# Ile-Asp-Ser

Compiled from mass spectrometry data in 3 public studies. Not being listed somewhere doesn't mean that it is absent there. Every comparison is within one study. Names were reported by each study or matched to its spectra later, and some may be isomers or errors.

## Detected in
• cecal contents (Mus musculus) [1 study]
• infected red blood cells (Plasmodium falciparum) [1 study]

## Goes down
• MMV1900328 (10x IC50, 2.5 h) vs untreated — MACS-purified trophozoite-stage Plasmodium falciparum 3D7-infected human red blood cells — 4.7-fold (n=3)
• ZY19489 (10x IC50, 2.5 h) vs no drug — MACS-purified trophozoite-stage Plasmodium falciparum 3D7 infected red blood cells — 5.6-fold (n=3)